## Homo sapiens IER5L, Immediate early response gene 5-like protein

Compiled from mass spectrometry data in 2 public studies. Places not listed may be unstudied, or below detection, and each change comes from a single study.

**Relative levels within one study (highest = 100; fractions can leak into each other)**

  CAL-51 cells 100, HCC1143 cells 55, BT-20 cells 36, HCC38 cells 30, down to HCC1419 cells 19

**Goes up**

  8 uM Bortezomib (4 h) vs untreated, proliferative cells [human IMR90 lung fibroblasts]: quantified only in Prolif. + Bortezomib (n=4)
  8 uM Bortezomib (4 h) vs untreated, senescent cells [human IMR90 lung fibroblasts]: quantified only in Senescent + Bortezomib (n=4)

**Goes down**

  DMAG-17 (3 days) vs untreated [proliferative early-passage human IMR90 lung fibroblasts]: quantified only in untreated (n=3)
  serum starvation (0.01% FBS, 1 day) vs complete medium [proliferative early-passage human IMR90 lung fibroblasts]: quantified only in untreated (n=3)